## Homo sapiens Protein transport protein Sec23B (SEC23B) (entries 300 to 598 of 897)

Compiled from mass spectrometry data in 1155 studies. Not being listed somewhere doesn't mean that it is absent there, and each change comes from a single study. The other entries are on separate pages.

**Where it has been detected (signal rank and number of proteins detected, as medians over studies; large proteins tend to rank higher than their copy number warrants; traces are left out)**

• HPAC cells: #1200 of 4300 (2 studies, 920 to 1600)
• pancreatic tumor: #1400 of 5100 (4 studies, 1100 to 2000)
• H226 cells: #1100 of 3100 (1 study)
• HEK293A cells: #1300 of 4400 (1 study)
• differentiated neural progenitor cells: #1500 of 5900 (1 study)
• thyroid: #880 of 2100 (2 studies, 840 to 910)
• EBC-1 cells: #1400 of 5000 (2 studies, 940 to 1800)
• 451Lu cells: #1200 of 4000 (1 study)
• hTERT RPE-1 cells: #1600 of 7100 (3 studies, 1600 to 1800)
• HaCaT cells: #1200 of 4100 (6 studies, 1000 to 2100)
• HSB-2 cells: #1100 of 3300 (1 study)
• RCC4 cells: #1500 of 6300 (1 study)
• U-87 MG cells: #1400 of 5200 (4 studies, 1100 to 1800)
• Calu-3 cells (Homo sapiens with Severe acute respiratory syndrome coronavirus 2): #1700 of 7400 (4 studies, 1400 to 2000)
• NIH:OVCAR-3 cells: #1400 of 4900 (1 study)
• appendix: #880 of 2000 (1 study)
• LS174T cells: #1300 of 4700 (2 studies, 1000 to 1700)
• head and neck squamous cell carcinoma tumor: #1900 of 9200 (1 study)
• iPSC-derived astrocytes (Homo sapiens with JC polyomavirus): #1700 of 7600 (1 study)
• ES-2 cells: #1400 of 4800 (1 study)
• A549 cells (Homo sapiens with Simian adenovirus Y25 with Severe acute respiratory syndrome coronavirus 2): #1600 of 6400 (1 study)
• IGROV1 cells: #1400 of 5200 (1 study)
• H1299 cells: #1700 of 7300 (3 studies, 790 to 2800)
• kidney tubular epithelial cells: #1900 of 9200 (1 study)
• MEG-01 cells: #1700 of 7300 (2 studies, 1600 to 1800)
• monocytes (Homo sapiens with Zika virus): #1100 of 2800 (1 study)
• colon goblet cells: #1600 of 6800 (1 study)
• SUM159PT cells: #1500 of 5600 (5 studies, 370 to 1600)
• U2OS cells: #1400 of 5200 (18 studies, middle half 1100 to 1900)
• placenta: #800 of 1600 (1 study)
• RPE1 cells: #1400 of 4600 (3 studies, 1300 to 1500)
• pancreatic stroma: #900 of 2000 (1 study)
• KARPAS-45 cells: #1200 of 3400 (1 study)
• pleura: #1500 of 5500 (1 study)
• ChiPS4 cells: #1300 of 3900 (1 study)
• pancreatic tumor epithelium: #1100 of 3200 (1 study)
• SK-N-BE(2)-C cells: #1400 of 4700 (1 study)
• HT-1080 cells: #1400 of 5000 (5 studies, 1300 to 1700)
• LOUCY cells: #1200 of 3600 (1 study)
• HFF-1 cells (Homo sapiens with Human betaherpesvirus 5): #1400 of 5100 (1 study)
• hepatic progenitor cells: #1200 of 3400 (1 study)
• GSC456 glioblastoma stem cells: #1700 of 7000 (1 study)
• microglia: #1700 of 7200 (1 study)
• rectal cancer: #1300 of 4000 (1 study)
• colorectal cancer organoids: #1600 of 6200 (3 studies, 860 to 1800)
• intestinal organoid monolayers (Homo sapiens with microbial community): #1600 of 6300 (1 study)
• proximal colon: #810 of 1600 (1 study)
• lung: #1300 of 4000 (8 studies, middle half 900 to 1700)
• monocytes: #1100 of 2900 (4 studies, 990 to 1700)
• A549 cells (Homo sapiens with Human adenovirus C serotype 5): #1600 of 5600 (1 study)
• C-33 A cells: #760 of 1400 (1 study)
• OV81.2 cells: #1800 of 7200 (1 study)
• P12-ICHIKAWA cells: #1200 of 3300 (1 study)
• nasal epithelium ALI culture (Homo sapiens with Severe acute respiratory syndrome coronavirus 2): #1400 of 4300 (1 study)
• HCT-15 cells: #1500 of 5400 (1 study)
• circulating osteoprogenitor cells: #1100 of 2900 (1 study)
• breast: #1600 of 5900 (3 studies, 1200 to 4800)
• UPMD2 cells: #1200 of 3200 (1 study)
• pancreatic stellate cells: #1400 of 4200 (1 study)
• tonsil: #1300 of 3600 (2 studies, 810 to 1700)
• Caki-1 cells: #1200 of 3400 (1 study)
• iPSC-derived cardiomyocytes: #1700 of 6200 (5 studies, 1500 to 2700)
• liver sinusoidal endothelial cells: #1700 of 6800 (1 study)
• stem cell-derived cerebral organoids: #1600 of 5600 (1 study)
• ovarian clear cell carcinoma cells: #1600 of 6100 (1 study)
• bone marrow mesenchymal stem cells: #1800 of 7100 (1 study)
• nasal epithelium ALI culture: #1400 of 4300 (1 study)
• endometrium: #1300 of 4000 (1 study)
• air-liquid interface bronchial epithelial cultures (Homo sapiens with Rhinovirus C): #930 of 1900 (1 study)
• colorectal tumor: #1400 of 4000 (5 studies, 840 to 1500)
• monocyte-derived macrophages: #1400 of 4300 (9 studies, middle half 890 to 1500)
• iPSC-derived midbrain progenitor cells: #1700 of 6700 (1 study)
• umbilical vein endothelial cells: #1600 of 5400 (5 studies, 1000 to 3400)
• AMO-1 cells: #1300 of 3900 (2 studies, 900 to 1800)
• MKN cells: #1000 of 2200 (1 study)
• pluripotent stem cells: #1600 of 5600 (1 study)
• HEK293 cells: #1700 of 5900 (47 studies, middle half 1200 to 2000)
• thyroid gland: #1400 of 4100 (2 studies)
• limbal epithelial stem cells: #1400 of 4100 (1 study)
• H1975 cells: #1200 of 3000 (1 study)
• OE19 cells: #1200 of 3200 (1 study)
• A549-ACE2 cells (Homo sapiens with Severe acute respiratory syndrome-related coronavirus): #1600 of 5700 (1 study)
• ACHN cells: #1300 of 3400 (1 study)
• epithelial cells: #1200 of 2900 (1 study)
• PNT1A cells: #1600 of 5300 (1 study)
• mature monocyte-derived dendritic cells: #1400 of 3800 (1 study)
• chronic lymphocytic leukemia cells: #1400 of 3800 (3 studies, 1300 to 2500)
• HPNE cells: #1600 of 4900 (1 study)
• craniopharyngioma: #1300 of 3600 (1 study)
• 293T cells (Homo sapiens with Severe acute respiratory syndrome coronavirus 2): #2000 of 7600 (1 study)
• kidney tubules: #1600 of 5000 (1 study)
• mature monocyte-derived dendritic cells (Homo sapiens with human herpesvirus 2): #1400 of 3800 (1 study)
• A549 cells: #1800 of 6400 (25 studies, middle half 1700 to 2200)
• brain microvascular endothelial cells: #1600 of 4900 (5 studies, 960 to 2300)
• B cells: #1200 of 2900 (3 studies, 1000 to 2300)
• neuroblastoma cells: #1400 of 3800 (1 study)
• ALL-SIL cells: #1300 of 3300 (1 study)
• peripheral blood leukemia cells: #1700 of 5600 (3 studies, 1500 to 1700)
• stem cell-derived islets: #1600 of 4700 (1 study)
• liver metastasis: #1900 of 7000 (1 study)
• monocyte-derived dendritic cells: #1100 of 2100 (1 study)
• olfactory mucosa: #1300 of 3300 (1 study)
• keratinocytes: #1500 of 4100 (6 studies, 830 to 2000)
• monocyte-derived mature dendritic cells: #1400 of 3900 (1 study)
• skin fibroblasts: #1700 of 5700 (3 studies, 1600 to 4300)
• upper respiratory tract swabs (Homo sapiens with Severe acute respiratory syndrome coronavirus 2): #810 of 1200 (1 study)
• Hep3B2.1-7 cells: #1900 of 6600 (1 study)
• SUP-T1 cells: #1200 of 2700 (2 studies, 1100 to 1400)
• monocyte-derived mature dendritic cells (Homo sapiens with Human alphaherpesvirus 2): #1500 of 3900 (1 study)
• hCMEC/D3 cells: #1700 of 5500 (2 studies, 1500 to 2000)
• AML blasts: #1800 of 5800 (2 studies, 1300 to 2300)
• BT-20 cells: #1800 of 6000 (2 studies, 1200 to 2400)
• LPS141 cells: #1900 of 6600 (1 study)
• monocyte-derived mature dendritic cells (Homo sapiens with Human alphaherpesvirus 1): #1500 of 3900 (1 study)
• Huh7 cells (Homo sapiens with MERS coronavirus): #2000 of 6900 (1 study)
• WM-266-4 cells: #1200 of 2500 (1 study)
• HFFF-TERT fibroblasts (Homo sapiens with Vaccinia virus): #2000 of 6900 (2 studies, 1700 to 2200)
• iPSC-derived cardiomyocyte differentiation culture: #1600 of 4400 (1 study)
• cerebral organoids: #1900 of 6100 (6 studies, 1600 to 2800)
• mature monocyte-derived dendritic cells (Homo sapiens with human herpesvirus 1): #1500 of 3800 (1 study)
• differentiated SH-SY5Y cells: #870 of 1300 (1 study)
• PANC-1 and stellate cell co-culture: #1100 of 2200 (1 study)
• pheochromocytoma cells: #1400 of 3600 (1 study)
• leukemic stem/progenitor cells: #2100 of 7800 (1 study)
• SiHa cells: #910 of 1400 (1 study)
• Caco-2 cells: #1700 of 5200 (5 studies, 590 to 2300)
• KURAMOCHI cells: #1700 of 5100 (1 study)
• ovarian carcinoma: #1600 of 4400 (1 study)
• SeAx cells: #1400 of 3500 (1 study)
• sputum: #1100 of 2000 (1 study)
• H441 cells: #2100 of 7700 (2 studies, 2000 to 2200)
• hepatocyte spheroids: #1500 of 3700 (1 study)
• Calu-3 cells: #2100 of 7400 (2 studies, 2000 to 2100)
• epithelium overlying fibroblastic foci: #1200 of 2500 (1 study)
• Ishikawa cells: #1800 of 5400 (2 studies, 1600 to 2000)
• ARPE-19 cells: #2000 of 6600 (2 studies, 970 to 3000)
• 293T cells: #1800 of 5400 (2 studies, 1600 to 2000)
• OKF6/TERT1 cells: #1600 of 4100 (1 study)
• Expi293F cells: #1400 of 3400 (1 study)
• osteosarcoma cells: #2100 of 7100 (1 study)
• gastric tumor tissue: #940 of 1500 (1 study)
• bronchoalveolar lavage fluid: #1400 of 3200 (2 studies, 1200 to 1500)
• sperm: #1600 of 4500 (6 studies, 580 to 3300)
• CD8+ T cells: #1300 of 2600 (3 studies, 550 to 1600)
• NCI-H23 cells: #1900 of 6100 (2 studies, 1800 to 2000)
• A549-ACE2 cells: #1800 of 5700 (3 studies, 1700 to 1900)
• stratum corneum: #1500 of 3500 (1 study)
• HAP1 cells: #2000 of 7000 (11 studies, middle half 1500 to 2200)
• RD cells: #2200 of 7700 (2 studies, 1800 to 2500)
• induced regulatory T cells: #1400 of 3500 (1 study)
• bone marrow: #1500 of 3800 (2 studies, 980 to 2100)
• A549-ACE2 cells (Homo sapiens with Severe acute respiratory syndrome coronavirus 2): #1900 of 5700 (3 studies, 1800 to 2000)
• Huh7 cells: #2100 of 7400 (9 studies, middle half 1600 to 2400)
• NUGC cells: #1200 of 2200 (1 study)
• CD34+ hematopoietic stem/progenitor cells: #2100 of 7000 (1 study)
• SaOS-2 cells: #2100 of 7000 (1 study)
• HPDE cells: #1200 of 2500 (1 study)
• primary hepatocytes: #1800 of 5400 (2 studies, 1200 to 2400)
• prostate cancer cells: #2300 of 8400 (2 studies, 1300 to 3200)
• 2-cell embryo: #2000 of 6100 (1 study)
• HFFF-TERT fibroblasts: #2100 of 6900 (2 studies, 1900 to 2300)
• ERα-CALUX cells: #1700 of 4700 (1 study)
• A549 cells (Homo sapiens with Influenza B virus): #1800 of 5300 (1 study)
• PL45 cells: #1300 of 2500 (1 study)
• thymus: #1400 of 3100 (1 study)
• SW480 and SW620 cells: #1500 of 3700 (1 study)
• induced neurons: #2100 of 6700 (4 studies, 1700 to 2500)
• imBMEP-A cells: #1500 of 3500 (1 study)
• dermal microvascular endothelial cells: #2100 of 6700 (2 studies, 1300 to 2900)
• hematopoietic stem cells: #1500 of 3500 (1 study)
• jejunal mucosa: #2000 of 6400 (1 study)
• iPSC-derived neurons: #2100 of 6800 (6 studies, 770 to 3800)
• tear fluid: #1400 of 3000 (5 studies, 1100 to 1500)
• C-28/I2 cells: #1600 of 3800 (1 study)
• HCC1937 cells: #1600 of 4100 (1 study)
• SK-N-SH cells (Homo sapiens with Severe acute respiratory syndrome coronavirus 2): #1700 of 4600 (1 study)
• pelvis: #1900 of 5400 (1 study)
• KMS-34 cells: #1800 of 4700 (1 study)
• NT2 cells: #2000 of 6100 (2 studies, 1500 to 2500)
• iPSC-derived endothelial cells: #2100 of 6700 (1 study)
• C3A cells: #1500 of 3400 (1 study)
• pancreatic ductal adenocarcinoma xenograft (Homo sapiens with Mus musculus): #1400 of 2800 (1 study)
• olfactory neuroepithelial cells: #1400 of 2900 (1 study)
• cortical organoids: #1800 of 4900 (4 studies, 1200 to 1800)
• gingiva: #980 of 1400 (1 study)
• iPSC-derived astrocytes: #2100 of 6900 (3 studies, 1700 to 2900)
• SKOV3-IP1 cells: #2100 of 6300 (1 study)
• SW1990 cells: #2200 of 7000 (1 study)
• fibroblasts (Homo sapiens with Murine respirovirus): #2200 of 7300 (1 study)
• CD8+ T cell clones: #1400 of 2800 (1 study)
• JHOC-5 cells: #2200 of 6900 (2 studies, 1800 to 2500)
• pancreatic duct-like organoids: #1900 of 5200 (2 studies)
• iPSC-derived neural cells: #2400 of 8300 (1 study)
• coronary artery endothelial cells: #1800 of 4800 (1 study)
• OVCAR-8 cells: #2100 of 6300 (2 studies, 1700 to 2500)
• A549-hACE2 cells: #2200 of 6700 (1 study)
• HLE-B3 cells: #1800 of 4600 (1 study)
• diffuse intrinsic pontine glioma cells: #1500 of 3300 (1 study)
• skin-derived mast cells: #1700 of 4100 (1 study)
• H4 neuroglioma cells: #1600 of 3500 (1 study)
• HEK293T cells: #2000 of 5600 (40 studies, middle half 1400 to 2400)
• T24 cells: #1800 of 4400 (4 studies, 1400 to 2400)
• QBI-293 cells: #2300 of 7000 (1 study)
• pericytes: #2200 of 6500 (1 study)
• mesangial cells: #2200 of 6800 (1 study)
• A549 cells (Homo sapiens with Influenza A virus): #2300 of 7100 (4 studies, 1200 to 3400)
• SW1710 cells: #1400 of 2500 (1 study)
• A549-hACE2 cells (Homo sapiens with Severe acute respiratory syndrome coronavirus 2): #2200 of 6700 (1 study)
• SK-OV-3 cells: #1900 of 4800 (3 studies, 1300 to 2400)
• BeWo b30 cells: #1700 of 4000 (1 study)
• esophageal epithelium: #1400 of 2500 (1 study)
• dermal fibroblasts: #1900 of 4900 (4 studies, 740 to 3400)
• cervical squamous cell carcinoma cells: #2200 of 6300 (1 study)
• Huh1 cells: #2100 of 5900 (2 studies, 1100 to 3100)
• differentiated neurons: #1600 of 3200 (1 study)
• iPSC-derived cardiac cells: #2300 of 6800 (1 study)
• pancreatic cancer cells: #2400 of 7000 (2 studies, 1500 to 3200)
• kidney: #1800 of 4200 (4 studies, 1700 to 1900)
• pluripotent stem cell-derived neurons: #1800 of 4100 (1 study)
• B-ALL cells: #1200 of 1800 (1 study)
• mobilized peripheral blood CD34+ cells: #2600 of 8300 (1 study)
• lung alveoli: #1200 of 1700 (1 study)
• HMC3 cells: #2500 of 8100 (2 studies, 1400 to 3700)
• metastatic pancreatic ductal adenocarcinoma tumor: #2400 of 7000 (1 study)
• cancer-associated fibroblasts: #2300 of 6700 (2 studies, 1700 to 2900)
• peripheral blood mononuclear cells: #2200 of 5900 (5 studies, 940 to 3200)
• ascending colon: #1400 of 2300 (1 study)
• memory T cells: #2100 of 5500 (1 study)
• Ewing sarcoma xenograft tumors (Homo sapiens with Mus musculus): #2100 of 5600 (1 study)
• BT40 cells: #1900 of 4600 (1 study)
• Capan-2 cells: #1700 of 3700 (2 studies, 1400 to 2100)
• lentoid bodies: #2700 of 8700 (1 study)
• fibroblasts (Homo sapiens with Human betaherpesvirus 5): #2400 of 6900 (1 study)
• NCI-H2030 cells: #2200 of 5600 (2 studies, 1400 to 2900)
• CD3+ T cells: #1600 of 3100 (1 study)
• AsPC-1 cells: #2100 of 5300 (2 studies, 1800 to 2500)
• epidermis: #1400 of 2200 (2 studies, 960 to 1800)
• granulosa cells: #1800 of 4000 (4 studies, 1600 to 2000)
• 92-1 cells: #1600 of 2900 (1 study)
• HGEK-16 gingival keratinocytes (Homo sapiens with Aggregatibacter actinomycetemcomitans): #1700 of 3300 (1 study)
• Huh-7 Lunet cells: #1500 of 2700 (1 study)
• osteoblasts: #2500 of 7100 (1 study)
• triple-negative breast cancer cells: #1400 of 2300 (1 study)
• HFF-1 cells (Homo sapiens with Monkeypox virus): #1600 of 3000 (1 study)
• patient-derived glioblastoma cells: #1900 of 4100 (1 study)
• foreskin fibroblasts: #2600 of 7200 (1 study)
• A1847 cells: #2000 of 4400 (1 study)
• urinary bladder: #2000 of 4600 (1 study)
• brain organoids (Homo sapiens with Oropouche virus): #2200 of 5200 (1 study)
• dermal lymphatic endothelial cells: #2100 of 4600 (1 study)
• H1688 cells: #1400 of 2200 (1 study)
• peripheral blood leukocytes: #1900 of 4100 (1 study)
• fibroblasts: #2600 of 7000 (4 studies, 1300 to 3500)
• RPTEC/TERT1 cells: #1800 of 3300 (2 studies, 1700 to 1900)
• hepatocytes: #2000 of 4300 (6 studies, 1800 to 2900)
• bile: #1400 of 2000 (2 studies, 1300 to 1400)
• neuroepithelial stem cells: #1800 of 3200 (1 study)
• skull bone marrow: #2000 of 4300 (1 study)
• MD55A3 cells: #2700 of 7700 (1 study)
• CD4+CCR6+ T cells: #2200 of 5000 (1 study)
• DKFZ-BT66 cells: #2400 of 5700 (1 study)
• tumor interstitial fluid: #1500 of 2200 (1 study)
• MIA PaCa-2 cells: #2400 of 6100 (8 studies, middle half 2300 to 2600)
• germinal vesicle oocytes: #2400 of 6000 (1 study)
• bone marrow leukemic blasts: #1500 of 2200 (1 study)
• conventional CD4+ T cells: #1700 of 3000 (1 study)
• skin: #1900 of 3400 (7 studies, 720 to 2500)
• gingival fibroblasts (Homo sapiens with Human alphaherpesvirus 1): #2300 of 5200 (1 study)
• HepaRG cells: #1500 of 2300 (2 studies, 1400 to 1600)
• SU-DIPGXIII cells: #1600 of 2600 (1 study)
• jejunal enterocytes: #2500 of 6200 (1 study)
• vertebra: #2400 of 5700 (1 study)
• LUHMES cells: #2200 of 4700 (2 studies)
• bone marrow stromal stem cells: #1900 of 3700 (1 study)
• HFF-1 cells: #2200 of 4700 (4 studies, 1300 to 5500)
• HUVEC: #2600 of 6500 (5 studies, 1600 to 4300)
• CHME3 cells: #2000 of 3800 (1 study)
• Caco-2 cells (Homo sapiens with Severe acute respiratory syndrome coronavirus 2): #2300 of 5100 (4 studies, 1300 to 2900)
• alveolar type 2 epithelial cells: #1600 of 2600 (1 study)
• MEL202 R625G-DEG cells: #2900 of 7900 (1 study)
• LNCaP AI cells: #2700 of 6700 (1 study)
• retinal pigment epithelium: #2700 of 7100 (1 study)
• testis: #2000 of 3900 (2 studies, 1300 to 2800)
• iPSC-derived cortical neurons: #2400 of 5500 (2 studies)
• pericytes (Homo sapiens with Human immunodeficiency virus 1 with Severe acute respiratory syndrome coronavirus 2): #2600 of 6500 (1 study)
• neural stem cells: #3000 of 8400 (2 studies, 2900 to 3200)
• brain: #2300 of 5100 (3 studies, 1800 to 3100)
• regulatory T cells: #1800 of 3100 (1 study)
• K029A cells: #2700 of 6600 (1 study)
• ileum: #2000 of 3500 (1 study)
• DAOY cells: #2500 of 5900 (2 studies, 1500 to 3600)
• medulloblastoma: #2900 of 7700 (2 studies, 2700 to 3100)
• intermediate monocytes: #2100 of 4100 (1 study)
• DKFZ-BT40 cells: #2500 of 5600 (1 study)
• neutrophils: #1800 of 2900 (3 studies, 1400 to 3500)
• aortic smooth muscle cells: #2400 of 5300 (1 study)
• iPSC-derived myoblasts: #2500 of 5700 (1 study)
• liver: #2300 of 4800 (15 studies, middle half 1900 to 2500)
• skin tumor: #2700 of 6500 (1 study)